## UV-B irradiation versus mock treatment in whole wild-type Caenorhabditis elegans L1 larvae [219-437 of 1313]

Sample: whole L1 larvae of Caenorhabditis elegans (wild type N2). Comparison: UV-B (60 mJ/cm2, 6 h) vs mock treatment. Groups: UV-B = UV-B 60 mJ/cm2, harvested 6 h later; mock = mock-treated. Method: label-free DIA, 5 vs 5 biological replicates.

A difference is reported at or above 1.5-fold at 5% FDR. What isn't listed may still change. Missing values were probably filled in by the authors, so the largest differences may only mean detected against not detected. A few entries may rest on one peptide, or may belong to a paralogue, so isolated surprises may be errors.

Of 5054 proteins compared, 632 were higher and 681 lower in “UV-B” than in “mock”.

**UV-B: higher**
• sqst-1 – SeQueSTosome related	5.7×, 5/5 agree
• fbxc-54 – F-box C protein	5.6×, 5/5 agree
• snpc-3.4 – SNAPc (Small Nuclear RNA Activating Complex) homolog	5.5×, 5/5 agree
• CELE_F17C11.11 – Uncharacterized protein	5.4×, 5/5 agree
• CELE_Y45G5AM.3 – FBA_2 domain-containing protein	5.4×, 5/5 agree
• CELE_F21C10.10 – 3-hydroxyacyl-CoA dehydrogenase NAD binding domain-containing protein	5.2×, 5/5 agree
• C06B3.6 – DUF3444 domain-containing protein	5.2×, 5/5 agree
• clec-83 – C-type LECtin	5.2×, 5/5 agree
• hpo-6 – CUB_2 domain-containing protein	5.1×, 5/5 agree
• CELE_F52H2.5 – Peptidase_M10 domain-containing protein	5.1×, 5/5 agree
• CELE_E03H4.8 – COPA/B second beta-propeller domain-containing protein	5.1×, 5/5 agree
• C14C6.2 – ShKT domain-containing protein	4.9×, 5/5 agree
• CELE_F55G11.8 – CUB-like domain-containing protein	4.8×, 5/5 agree
• CELE_Y64H9A.2 – Neuropeptide-Like Protein	4.7×, 5/5 agree
• CELE_R02D3.8 – Exonuclease domain-containing protein	4.7×, 5/5 agree
• clec-265 – C-type LECtin	4.7×, 5/5 agree
• haf-8 – HAlF transporter (PGP related)	4.5×, 5/5 agree
• CELE_E02H4.6 – non-specific serine/threonine protein kinase	4.5×, 5/5 agree
• madf-4 – MADF domain transcription factor	4.5×, 5/5 agree
• fbxa-63 – F-box A protein	4.5×, 5/5 agree
• C25F9.11 – PH domain-containing protein	4.4×, 5/5 agree
• CELE_F35E12.6 – CUB-like domain-containing protein	4.4×, 5/5 agree
• fbxa-3 – F-box A protein	4.4×, 5/5 agree
• CELE_ZC395.5 – Ovule protein	4.3×, 5/5 agree
• C01B4.7 – MFS domain-containing protein	4.3×, 5/5 agree
• CELE_F53F8.4 – Domain of unknown function DB domain-containing protein	4.3×, 5/5 agree
• CELE_F35C11.6 – Uncharacterized protein	4.2×, 5/5 agree
• sod-4 – Extracellular superoxide dismutase [Cu-Zn]	4.1×, 5/5 agree
• CELE_T28A11.16 – T20D4.11-like domain-containing protein	4.1×, 5/5 agree
• CELE_K11H12.4 – CUB_2 domain-containing protein	4.1×, 5/5 agree
• C25E10.8 – TIL domain-containing protein	4.1×, 5/5 agree
• CELE_T20D4.7 – Thioredoxin domain-containing protein	4.1×, 5/5 agree
• CELE_Y39B6A.5 – Secreted protein	4×, 5/5 agree
• zip-4 – Transcription factor zip-4	4×, 5/5 agree
• fbxa-128 – F-box A protein	4×, 5/5 agree
• CELE_F53C11.9 – TIL domain-containing protein	3.9×, 5/5 agree
• nlp-53 – Neuropeptide-Like Protein	3.9×, 5/5 agree
• ttr-41 – TransThyretin-Related family domain	3.9×, 5/5 agree
• CELE_Y40B10B.1 – Vitelline membrane outer layer protein 1	3.8×, 5/5 agree
• clec-186 – C-type LECtin	3.7×, 5/5 agree
• C15H9.11 – UPAR/Ly6 domain-containing protein	3.7×, 5/5 agree
• rad-54 – DNA repair and recombination protein RAD54-like	3.7×, 5/5 agree
• CELE_W02G9.4 – CUB domain-containing protein	3.7×, 5/5 agree
• ttr-43 – TransThyretin-Related family domain	3.7×, 5/5 agree
• C01G5.9 – Glycosyltransferase family 92 protein	3.7×, 5/5 agree
• clec-85 – C-type LECtin	3.7×, 5/5 agree
• clec-209 – C-type LECtin	3.7×, 5/5 agree
• haf-7 – HAlF transporter (PGP related)	3.7×, 5/5 agree
• spp-18 – SaPosin-like Protein family	3.7×, 5/5 agree
• CELE_F55G11.4 – CUB-like domain-containing protein	3.6×, 5/5 agree
• coel-1 – Tubulin-specific chaperone cofactor E-like protein	3.6×, 5/5 agree
• CELE_F01D5.1 – ShKT domain-containing protein	3.5×, 5/5 agree
• catp-3 – Cation transporting ATPase	3.5×, 5/5 agree
• CELE_Y45F10D.2 – SEA domain-containing protein	3.5×, 5/5 agree
• C18A11.1 – Activator of Hsp90 ATPase homolog 1-like protein	3.5×, 5/5 agree
• CELE_T01D3.6 – IgGFc-binding protein-like	3.5×, 5/5 agree
• CELE_T28F4.5 – Mammalian cell Death Associated Protein related	3.5×, 5/5 agree
• CELE_ZK1055.7 – Protein F37C4.5	3.4×, 5/5 agree
• B0507.10 – Protein containing ALS2cr12 (ALS2CR12) signature	3.4×, 5/5 agree
• clec-72 – C-type LECtin	3.4×, 5/5 agree
• F47D12.9 – Uncharacterized WD repeat-containing protein F47D12.9	3.4×, 5/5 agree
• CELE_Y66D12A.10 – MITD1 C-terminal phospholipase D-like domain-containing protein	3.4×, 5/5 agree
• dod-24 – Downstream Of DAF-16 (Regulated by DAF-16)	3.3×, 5/5 agree
• fbxa-60 – F-box A protein	3.3×, 5/5 agree
• pqn-42 – Prion-like-(Q/N-rich)-domain-bearing protein	3.3×, 5/5 agree
• pabp-2 – PolyA Binding Protein (Nuclear)	3.3×, 5/5 agree
• CELE_Y105C5A.8 – DUF19 domain-containing protein	3.3×, 5/5 agree
• clec-218 – C-type LECtin	3.2×, 5/5 agree
• 2RSSE.1 – Rho-GAP domain-containing protein	3.2×, 5/5 agree
• gst-24 – Glutathione S-Transferase	3.2×, 5/5 agree
• try-3 – TRYpsin-like protease	3.2×, 5/5 agree
• C08E8.4 – NADAR domain-containing protein	3.2×, 5/5 agree
• CELE_ZK909.6 – Secreted phosphoprotein 24	3.1×, 5/5 agree
• CELE_F25E5.5 – F-box domain-containing protein	3.1×, 5/5 agree
• cbp-2 – CBP/p300 homolog	3.1×, 5/5 agree
• CELE_F54C9.3 – Ovule protein	3.1×, 5/5 agree
• spp-23 – SaPosin-like Protein family	3×, 5/5 agree
• CELE_F14D7.2 – AF4/FMR2 family member lilli	3×, 5/5 agree
• ttr-17 – TransThyretin-Related family domain	3×, 5/5 agree
• hlh-33 – Helix Loop Helix	3×, 5/5 agree
• CELE_F47B8.2 – Uncharacterized protein	3×, 5/5 agree
• CELE_W01A11.7 – DUF2382 domain-containing protein	3×, 5/5 agree
• CELE_M28.10 – Flo11 domain-containing protein	3×, 5/5 agree
• C42D4.18 – Uncharacterized protein	2.9×, 5/5 agree
• pgp-5 – P-GlycoProtein related	2.9×, 5/5 agree
• vap-1 – Venom allergen-like protein	2.9×, 5/5 agree
• CELE_F38B7.2 – CX domain-containing protein	2.9×, 5/5 agree
• CELE_W06H8.2 – NADH:flavin oxidoreductase/NADH oxidase N-terminal domain-containing protein	2.9×, 5/5 agree
• oac-32 – O-ACyltransferase homolog	2.9×, 5/5 agree
• CELE_ZK896.5 – CUB-like domain-containing protein	2.9×, 5/5 agree
• ttr-59 – TransThyretin-Related family domain	2.9×, 5/5 agree
• C50B6.7 – Alpha-amylase	2.8×, 5/5 agree
• CELE_F58B3.6 – Interferon-related developmental regulator N-terminal domain-containing protein	2.8×, 5/5 agree
• parg-1 – Poly(ADP-ribose) glycohydrolase 1	2.8×, 5/5 agree
• CELE_T05F1.9 – F-box associated domain-containing protein	2.8×, 5/5 agree
• CELE_F01D5.5 – ShKT domain-containing protein	2.8×, 5/5 agree
• CELE_F54E2.1 – CUB_2 domain-containing protein	2.7×, 5/5 agree
• clec-5 – C-type LECtin	2.7×, 5/5 agree
• CELE_W01F3.2 – Uncharacterized protein	2.7×, 5/5 agree
• CELE_F53C11.1 – CUB_2 domain-containing protein	2.7×, 5/5 agree
• B0238.12 – TIL domain-containing protein	2.7×, 5/5 agree
• C49C8.5 – Fibrinogen C-terminal domain-containing protein	2.7×, 5/5 agree
• ugt-29 – UDP-GlucuronosylTransferase	2.7×, 5/5 agree
• pals-38 – Protein containing ALS2cr12 (ALS2CR12) domain	2.7×, 5/5 agree
• C33D9.13 – Uncharacterized protein	2.7×, 5/5 agree
• edc-3 – Yeast Enhancer of DeCapping homolog	2.7×, 5/5 agree
• T19H5.4 – Uncharacterized protein T19H5.4	2.7×, 5/5 agree
• CELE_F16A11.1 – RING finger and SPRY domain-containing protein 1	2.7×, 4/5 agree
• fbxa-14 – F-box A protein	2.7×, 5/5 agree
• nlp-55 – Neuropeptide-Like Protein	2.7×, 5/5 agree

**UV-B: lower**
• ptr-5 – PaTched Related family	3.9×, 5/5 agree
• pqn-74 – Prion-like-(Q/N-rich)-domain-bearing protein	3.9×, 5/5 agree
• fasn-1 – Fatty Acid SyNthase	3.9×, 5/5 agree
• ipla-7 – Intracelllar PhosphoLipase A family	3.9×, 5/5 agree
• CELE_ZK792.1 – Acid phosphatase-like protein 2	3.8×, 5/5 agree
• CELE_T05E12.6 – CUB-like domain-containing protein	3.8×, 5/5 agree
• CELE_F29B9.1 – Protein-lysine N-methyltransferase CELE_F29B9.1	3.8×, 5/5 agree
• elo-2 – Long chain fatty acid elongase 2	3.8×, 5/5 agree
• CELE_T10B5.7 – Fungal lipase-type domain-containing protein	3.8×, 5/5 agree
• CELE_T19B10.5 – PDZ domain-containing protein	3.8×, 5/5 agree
• col-98 – COLlagen	3.7×, 5/5 agree
• crm-1 – CRiM (Cysteine Rich motor neuron protein) homolog	3.7×, 5/5 agree
• CELE_Y76A2B.5 – Methylmalonic aciduria and homocystinuria type D homolog, mitochondrial	3.7×, 5/5 agree
• CELE_M01F1.9 – Arrestin_N domain-containing protein	3.6×, 5/5 agree
• aakg-5 – AMP-Activated protein Kinase Gamma subunit	3.6×, 5/5 agree
• ptc-1 – Protein patched homolog 1	3.6×, 5/5 agree
• CELE_Y51H7C.5 – Fe2OG dioxygenase domain-containing protein	3.6×, 5/5 agree
• CELE_F35F10.1 – PAW domain-containing protein	3.6×, 5/5 agree
• CELE_Y73C8B.2 – AB hydrolase-1 domain-containing protein	3.6×, 5/5 agree
• mus-101 – BRCT domain-containing protein	3.6×, 4/5 agree
• nhr-88 – Nuclear Hormone Receptor family	3.5×, 5/5 agree
• ptr-4 – PaTched Related family	3.5×, 5/5 agree
• dhc-4 – Dynein Heavy Chain	3.5×, 5/5 agree
• mut-14 – MUTator	3.5×, 5/5 agree
• CELE_Y7A5A.1 – Delta(24)-sterol reductase	3.5×, 5/5 agree
• rpm-1 – E3 ubiquitin-protein ligase rpm-1	3.5×, 5/5 agree
• CELE_W03G9.8 – Mitotic spindle organiZing protein (MOZART) homolog	3.5×, 5/5 agree
• CELE_F54B11.9 – CUB domain-containing protein	3.4×, 5/5 agree
• CELE_F40H3.1 – BTB domain-containing protein	3.4×, 5/5 agree
• trap-3 – TRanslocon-Associated Protein	3.4×, 5/5 agree
• imp-1 – IntraMembrane Protease (IMPAS) family	3.4×, 5/5 agree
• CELE_T21F4.1 – Uncharacterized protein	3.4×, 5/5 agree
• CELE_F18F11.1 – Peroxisomal membrane protein 4	3.3×, 4/5 agree
• elo-1 – Long chain fatty acid elongase 1	3.3×, 5/5 agree
• sptl-1 – Serine palmitoyltransferase 1	3.3×, 5/5 agree
• acox-1.2/acox-1.1 – Acyl-coenzyme A oxidase acox-1.2	3.3×, 5/5 agree
• C03D6.1 – Piwi domain-containing protein	3.3×, 5/5 agree
• col-42 – COLlagen	3.3×, 5/5 agree
• CELE_F37B12.3 – ditrans,polycis-polyprenyl diphosphate synthase [(2E,6E)-farnesyldiphosphate specific]	3.3×, 5/5 agree
• CELE_F52H2.1 – JmjC domain-containing protein	3.3×, 5/5 agree
• dnj-28 – DNaJ domain (Prokaryotic heat shock protein)	3.3×, 5/5 agree
• CELE_F33G12.3 – DUF1308 domain-containing protein	3.3×, 5/5 agree
• trak-1 – TRAK1 and TRAK2 related	3.3×, 4/5 agree
• cyp-34a9 – CYtochrome P450 family	3.2×, 5/5 agree
• pole-1 – DNA polymerase	3.2×, 5/5 agree
• sft-1 – SURF1-like protein	3.2×, 5/5 agree
• CELE_Y38F2AR.9 – Protein transport protein Sec61 subunit beta	3.2×, 5/5 agree
• ugt-21 – UDP-glucuronosyltransferase	3.1×, 5/5 agree
• lipl-6 – Partial AB-hydrolase lipase domain-containing protein	3.1×, 5/5 agree
• CELE_Y48G8AL.7 – Origin recognition complex subunit 6	3.1×, 5/5 agree
• dhcr-24 – Delta(24)-sterol reductase homolog dhcr-24	3.1×, 5/5 agree
• C35E7.6 – CABIT domain-containing protein	3.1×, 5/5 agree
• asp-13 – ASpartyl Protease	3.1×, 5/5 agree
• eri-12 – Enhanced RNAI (RNA interference)	3.1×, 4/5 agree
• rab-37 – RAB family	3.1×, 5/5 agree
• parp-1 – Poly [ADP-ribose] polymerase 1	3.1×, 5/5 agree
• fath-1 – Fatty acid 2-hydroxylase	3.1×, 5/5 agree
• CELE_Y59C2A.2 – Membralin	3×, 5/5 agree
• casy-1 – Calsyntenin-1	3×, 5/5 agree
• CELE_F15D3.6 – PRELI/MSF1 domain-containing protein	3×, 5/5 agree
• CELE_F53A10.2 – Rap-GAP domain-containing protein	3×, 5/5 agree
• CELE_T26E3.5 – F-box domain-containing protein	3×, 5/5 agree
• CELE_F49H12.5 – Thioredoxin domain-containing protein	3×, 5/5 agree
• CELE_F38B6.4 – Trifunctional purine biosynthetic protein adenosine-3	3×, 5/5 agree
• CELE_W05H9.4 – ANK_REP_REGION domain-containing protein	2.9×, 5/5 agree
• CELE_T27D12.1 – Major facilitator superfamily (MFS) profile domain-containing protein	2.9×, 5/5 agree
• CELE_M01E5.2 – Mitochondrial ribosome-associated GTPase 2	2.9×, 5/5 agree
• ptr-8 – PaTched Related family	2.9×, 5/5 agree
• cyp-35c1 – CYtochrome P450 family	2.8×, 5/5 agree
• ubc-26 – UBiquitin Conjugating enzyme	2.8×, 5/5 agree
• aqp-7 – AQuaPorin or aquaglyceroporin related	2.8×, 5/5 agree
• CELE_Y105E8A.14 – E3 ubiquitin-protein ligase	2.8×, 5/5 agree
• spp-1 – SaPosin-like Protein family	2.8×, 5/5 agree
• adt-2 – A disintegrin and metalloproteinase with thrombospondin motifs adt-2	2.8×, 5/5 agree
• let-767 – Very-long-chain 3-oxooacyl-coA reductase let-767	2.8×, 5/5 agree
• drd-5 – Dietary restriction down regulated	2.7×, 5/5 agree
• CELE_Y32H12A.7 – ABC1 atypical kinase-like domain-containing protein	2.7×, 5/5 agree
• C01B10.11 – DUF7596 domain-containing protein	2.7×, 5/5 agree
• zipt-20 – Zrt (ZRT), Irt-(IRT-) like Protein Transporter	2.7×, 5/5 agree
• CELE_F13D11.4 – NAD-dependent epimerase/dehydratase domain-containing protein	2.7×, 5/5 agree
• CELE_Y48E1C.2 – carnosine N-methyltransferase	2.7×, 5/5 agree
• dct-16 – DAF-16/FOXO Controlled, germline Tumor affecting	2.6×, 5/5 agree
• acs-19 – Acetyl-coenzyme A synthetase	2.6×, 5/5 agree
• CELE_T12B3.3 – GP-PDE domain-containing protein	2.6×, 5/5 agree
• CELE_Y50D4C.5 – Drf_GBD domain-containing protein	2.6×, 5/5 agree
• kbp-2 – KNL (Kinetochore null) Binding Protein	2.6×, 5/5 agree
• CELE_H41C03.1 – CRAL-TRIO domain-containing protein	2.6×, 5/5 agree
• CELE_ZK418.5 – BOS complex subunit TMEM147	2.6×, 4/5 agree
• C36B7.6 – Cleft lip and palate transmembrane protein 1 homolog	2.6×, 5/5 agree
• CELE_F35C12.3 – Activin_recp domain-containing protein	2.6×, 5/5 agree
• dapk-1 – Death-associated protein kinase dapk-1	2.6×, 5/5 agree
• CELE_Y41C4A.8 – DUF3105 domain-containing protein	2.6×, 5/5 agree
• CELE_F13D2.1 – Alpha-2-macroglobulin domain-containing protein	2.6×, 5/5 agree
• pid-3 – Protein pid-3	2.6×, 5/5 agree
• ntl-11 – NOT-Like (Yeast CCR4/NOT complex component)	2.5×, 5/5 agree
• nspc-17 – Nematode Specific Peptide family, group C	2.5×, 5/5 agree
• irk-3 – Inward Rectifying K (Potassium) channel family	2.5×, 5/5 agree
• CELE_Y71G12B.6 – NAD(P)-binding domain-containing protein	2.5×, 5/5 agree
• ugt-12 – UDP-GlucuronosylTransferase	2.5×, 5/5 agree
• CELE_Y41E3.1 – Sulfatase domain-containing protein	2.5×, 5/5 agree
• CELE_H06H21.8 – CHK kinase-like domain-containing protein	2.5×, 5/5 agree
• C30G12.2 – DeHydrogenases, Short chain	2.5×, 5/5 agree
• cpt-5 – Carnitine Palmitoyl Transferase	2.5×, 5/5 agree
• CELE_H28G03.1 – RRM domain-containing protein	2.5×, 5/5 agree
• C01F1.3 – dTDP-D-glucose 4,6-dehydratase	2.5×, 5/5 agree
• ugt-50 – Putative UDP-glucuronosyltransferase ugt-50	2.4×, 5/5 agree
• CELE_F44E5.4 – Heat shock protein 70	2.4×, 5/5 agree
• B0393.3 – F-box domain-containing protein	2.4×, 5/5 agree
• pmp-2 – Peroxisomal Membrane Protein related	2.4×, 5/5 agree